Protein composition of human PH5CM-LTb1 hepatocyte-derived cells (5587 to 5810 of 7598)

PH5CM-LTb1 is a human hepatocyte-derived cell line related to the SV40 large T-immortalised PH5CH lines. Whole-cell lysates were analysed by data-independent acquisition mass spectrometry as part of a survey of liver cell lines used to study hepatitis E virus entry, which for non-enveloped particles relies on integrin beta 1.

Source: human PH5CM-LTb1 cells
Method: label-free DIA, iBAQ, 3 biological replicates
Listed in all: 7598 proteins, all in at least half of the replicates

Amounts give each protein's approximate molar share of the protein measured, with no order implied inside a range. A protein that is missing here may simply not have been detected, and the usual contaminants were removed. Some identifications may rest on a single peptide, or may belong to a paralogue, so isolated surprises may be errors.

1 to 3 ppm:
ABCB8 (Mitochondrial potassium channel ATP-binding subunit); ACAD8 (Isobutyryl-CoA dehydrogenase, mitochondrial); ACSM2B (Acyl-coenzyme A synthetase ACSM2B, mitochondrial); ACTR8 (Actin-related protein 8); AKAP11 (A-kinase anchor protein 11); AKR1D1 (Aldo-keto reductase family 1 member D1); ALDH5A1 (Succinate-semialdehyde dehydrogenase, mitochondrial); ANKS1A (Ankyrin repeat and SAM domain-containing protein 1A).
AP5Z1 (AP-5 complex subunit zeta-1); APEX2 (DNA-(apurinic or apyrimidinic site) endonuclease 2); APOBEC3F (DNA dC->dU-editing enzyme APOBEC-3F); ARB2A (Cotranscriptional regulator ARB2A); ARFGEF2 (Brefeldin A-inhibited guanine nucleotide-exchange protein 2); ARHGAP10 (Rho GTPase-activating protein 10); ARID1B (AT-rich interactive domain-containing protein 1B); ARMC9 (LisH domain-containing protein ARMC9).
ATAD2B (ATPase family AAA domain-containing protein 2B); B4GALT4 (Beta-1,4-galactosyltransferase 4); BGN (Biglycan); BLOC1S4 (Biogenesis of lysosome-related organelles complex 1 subunit 4); BMP2K (BMP-2-inducible protein kinase); BPTF (Nucleosome-remodeling factor subunit BPTF); BTD (Biotinidase); CAMSAP1 (Calmodulin-regulated spectrin-associated protein 1).
CCDC88A (Girdin); CCNY (Cyclin-Y); CD99 (CD99 antigen); CDC37L1 (Hsp90 co-chaperone Cdc37-like 1); CENPP (Centromere protein P); CFAP36 (Cilia- and flagella-associated protein 36); CHCHD5 (Coiled-coil-helix-coiled-coil-helix domain-containing protein 5); CHEK2 (Serine/threonine-protein kinase Chk2).
CHPF2 (Chondroitin sulfate glucuronyltransferase); CHPT1 (Cholinephosphotransferase 1); CISD3 (CDGSH iron-sulfur domain-containing protein 3, mitochondrial); CLDN1 (Claudin-1); CNPY4 (Protein canopy homolog 4); COL12A1 (Collagen alpha-1(XII) chain); CPE (Carboxypeptidase E); CRBN (Protein cereblon).
CRCP (DNA-directed RNA polymerase III subunit RPC9); CREG1 (Protein CREG1); CRELD2 (Protein disulfide isomerase CRELD2); CROT (Peroxisomal carnitine O-octanoyltransferase); CTDSP1 (Carboxy-terminal domain RNA polymerase II polypeptide A small phosphatase 1); CYB5R2 (NADH-cytochrome b5 reductase 2); DEF6 (Differentially expressed in FDCP 6 homolog); DTWD1 (tRNA-uridine aminocarboxypropyltransferase 1).
DUS3L (tRNA-dihydrouridine(47) synthase [NAD(P)(+)]-like); DUSP14 (Dual specificity protein phosphatase 14); DVL1 (Segment polarity protein dishevelled homolog DVL-1); E2F4 (Transcription factor E2F4); EDEM3 (ER degradation-enhancing alpha-mannosidase-like protein 3); ELMO1 (Engulfment and cell motility protein 1); ENDOD1 (Endonuclease domain-containing 1 protein); ENTPD6 (Ectonucleoside triphosphate diphosphohydrolase 6).
EPHB1 (Ephrin type-B receptor 1); EPPK1 (Epiplakin); ESCO2 (N-acetyltransferase ESCO2); ESPL1 (Separin); EXD2 (Exonuclease 3'-5' domain-containing protein 2); EXT1 (Exostosin-1); FAM118B (Protein FAM118B); FAM3A (Protein FAM3A).
FAM76B (Protein FAM76B); FARP1 (FERM, ARHGEF and pleckstrin domain-containing protein 1); FBXO17 (F-box only protein 17); FOCAD (Focadhesin); FOXJ3 (Forkhead box protein J3); FRMD8 (FERM domain-containing protein 8); FTCD (Formimidoyltransferase-cyclodeaminase); FUCA1 (Tissue alpha-L-fucosidase).
GAB1 (GRB2-associated-binding protein 1); GALT (Galactose-1-phosphate uridylyltransferase); GEN1 (Flap endonuclease GEN homolog 1); GFM2 (Ribosome-releasing factor 2, mitochondrial); GK (Glycerol kinase); GLYCTK (Glycerate kinase); GPR107 (Protein GPR107); GPS2 (G protein pathway suppressor 2).
GREM1 (Gremlin-1); GSTA4 (Glutathione S-transferase A4); GUSB (Beta-glucuronidase); HAUS7 (HAUS augmin-like complex subunit 7); ID3 (DNA-binding protein inhibitor ID-3); IFRD2 (Interferon-related developmental regulator 2); IFT22 (Intraflagellar transport protein 22 homolog); INPP4A (Inositol polyphosphate-4-phosphatase type I A).
INTS14 (Integrator complex subunit 14); ITGA2 (Integrin alpha-2); ITPR3 (Inositol 1,4,5-trisphosphate-gated calcium channel ITPR3); KDM5C (Lysine-specific demethylase 5C); KIFAP3 (Kinesin-associated protein 3); KMT2A (Histone-lysine N-methyltransferase 2A); KRTCAP2 (Dolichyl-diphosphooligosaccharide--protein glycosyltransferase subunit KCP2); LAMA5 (Laminin subunit alpha-5).
LPGAT1 (Acyl-CoA:lysophosphatidylglycerol acyltransferase 1); LTN1 (E3 ubiquitin-protein ligase listerin); LZTS2 (Leucine zipper putative tumor suppressor 2); MARK1 (Serine/threonine-protein kinase MARK1); MCRS1 (Microspherule protein 1); ME3 (NADP-dependent malic enzyme, mitochondrial); MED23 (Mediator of RNA polymerase II transcription subunit 23); MED6 (Mediator of RNA polymerase II transcription subunit 6).
METTL8 (tRNA N(3)-cytidine methyltransferase METTL8, mitochondrial); MEX3D (RNA-binding protein MEX3D); MKNK1 (MAP kinase-interacting serine/threonine-protein kinase 1); MLLT3 (Protein AF-9); MPDZ (Multiple PDZ domain protein); MRPL33 (Large ribosomal subunit protein bL33m); MTMR14 (Phosphatidylinositol-3,5-bisphosphate 3-phosphatase MTMR14); MTMR9 (Myotubularin-related protein 9).
MTNAP1 (Mitochondrial nucleoid-associated protein 1); NBR1 (Next to BRCA1 gene 1 protein); NCKIPSD (NCK-interacting protein with SH3 domain); NCOA2 (Nuclear receptor coactivator 2); NDST1 (Bifunctional heparan sulfate N-deacetylase/N-sulfotransferase 1); NEMP1 (Nuclear envelope integral membrane protein 1); NHEJ1 (Non-homologous end-joining factor 1); NKIRAS2 (NF-kappa-B inhibitor-interacting Ras-like protein 2).
NOL12 (Nucleolar protein 12); NTAN1 (Protein N-terminal asparagine amidohydrolase); NTHL1 (Endonuclease III-like protein 1); ODC1 (Ornithine decarboxylase); OIP5 (Protein Mis18-beta); OTUD7B (OTU domain-containing protein 7B); PEX11B (Peroxisomal membrane protein 11B); PEX13 (Peroxisomal membrane protein PEX13).
PGM2L1 (Glucose 1,6-bisphosphate synthase); PGS1 (CDP-diacylglycerol--glycerol-3-phosphate 3-phosphatidyltransferase, mitochondrial); PHRF1 (PHD and RING finger domain-containing protein 1); PLEKHA6 (Pleckstrin homology domain-containing family A member 6); PLSCR1 (Phospholipid scramblase 1); PNPLA2 (Patatin-like phospholipase domain-containing protein 2); POGK (Pogo transposable element with KRAB domain); PPCDC (Phosphopantothenoylcysteine decarboxylase).
PPP1R12B (Protein phosphatase 1 regulatory subunit 12B); PPP1R12C (Protein phosphatase 1 regulatory subunit 12C); PRELID1 (PRELI domain-containing protein 1, mitochondrial); PREPL (Prolyl endopeptidase-like); PRKAB1 (5'-AMP-activated protein kinase subunit beta-1); PRKCZ (Protein kinase C zeta type); PTER (N-acetyltaurine hydrolase); PTPN9 (Tyrosine-protein phosphatase non-receptor type 9).
R3HCC1 (R3H and coiled-coil domain-containing protein 1); RAB6B (Ras-related protein Rab-6B); RAD17 (Cell cycle checkpoint protein RAD17); RARS2 (Probable arginine--tRNA ligase, mitochondrial); RB1CC1 (RB1-inducible coiled-coil protein 1); RBL1 (Retinoblastoma-like protein 1); REC8 (Meiotic recombination protein REC8 homolog); RFX5 (DNA-binding protein RFX5).
RFXAP (Regulatory factor X-associated protein); RHOBTB3 (Rho-related BTB domain-containing protein 3); RMI1 (RecQ-mediated genome instability protein 1); RNF146 (E3 ubiquitin-protein ligase RNF146); RNF170 (E3 ubiquitin-protein ligase RNF170); RNF34 (E3 ubiquitin-protein ligase RNF34); RNF7 (RING-box protein 2); RP9 (Retinitis pigmentosa 9 protein).
RPAP2 (Putative RNA polymerase II subunit B1 CTD phosphatase RPAP2); RPTOR (Regulatory-associated protein of mTOR); RPUSD4 (Pseudouridylate synthase RPUSD4, mitochondrial); SAC3D1 (SAC3 domain-containing protein 1); SACS (Sacsin); SASS6 (Spindle assembly abnormal protein 6 homolog); SCNM1 (Sodium channel modifier 1); SEC14L1 (SEC14-like protein 1).
SENP1 (Sentrin-specific protease 1); SETD2 (Histone-lysine N-methyltransferase SETD2); SFXN4 (Sideroflexin-4); SGMS1 (Phosphatidylcholine:ceramide cholinephosphotransferase 1); SH2B1 (SH2B adapter protein 1); SHARPIN (Sharpin); SIRT2 (NAD-dependent protein deacetylase sirtuin-2); SIRT3 (NAD-dependent protein deacetylase sirtuin-3, mitochondrial).
SIVA1 (Apoptosis regulatory protein Siva); SLC2A6 (Solute carrier family 2, facilitated glucose transporter member 6); SLC5A3 (Sodium/myo-inositol cotransporter); SLC9A6 (Sodium/hydrogen exchanger 6); SMG1 (Serine/threonine-protein kinase SMG1); SMG6 (Telomerase-binding protein EST1A); SP4 (Transcription factor Sp4); SPATA20 (Spermatogenesis-associated protein 20).
SPEN (Msx2-interacting protein); SRGN (Serglycin); SS18 (Protein SSXT); STK11IP (Serine/threonine-protein kinase 11-interacting protein); TAF5L (TAF5-like RNA polymerase II p300/CBP-associated factor-associated factor 65 kDa subunit 5L); TANK (TRAF family member-associated NF-kappa-B activator); TBC1D22B (TBC1 domain family member 22B); TDRD3 (Tudor domain-containing protein 3).
TEFM (Transcription elongation factor, mitochondrial); TFPT (TCF3 fusion partner); TLK2 (Serine/threonine-protein kinase tousled-like 2); TMEM128 (Transmembrane protein 128); TMEM179B (Transmembrane protein 179B); TMEM259 (Membralin); TONSL (Tonsoku-like protein); TRABD (TraB domain-containing protein).
TSEN54 (tRNA-splicing endonuclease subunit Sen54); TTC17 (Tetratricopeptide repeat protein 17); TTC38 (Tetratricopeptide repeat protein 38); UBE2J1 (Ubiquitin-conjugating enzyme E2 J1); UNK (RING finger protein unkempt homolog); UQCC5 (Ubiquinol-cytochrome c reductase complex assembly factor 5); USP1 (Ubiquitin carboxyl-terminal hydrolase 1); USP34 (Ubiquitin carboxyl-terminal hydrolase 34).
USP4 (Ubiquitin carboxyl-terminal hydrolase 4); UTP23 (rRNA-processing protein UTP23 homolog); VASN (Vasorin); VIRMA (Protein virilizer homolog); VPS50 (Syndetin); VRK3 (Serine/threonine-protein kinase VRK3); WDR59 (GATOR2 complex protein WDR59); WDR89 (WD repeat-containing protein 89).
XPC (DNA repair protein complementing XP-C cells); XPO6 (Exportin-6); XRCC3 (DNA repair protein XRCC3); ZDHHC17 (Palmitoyltransferase ZDHHC17); ZNF217 (Zinc finger protein 217); ZNF384 (Zinc finger protein 384); ZNF732 (Zinc finger protein 732); ZWILCH (Protein zwilch homolog).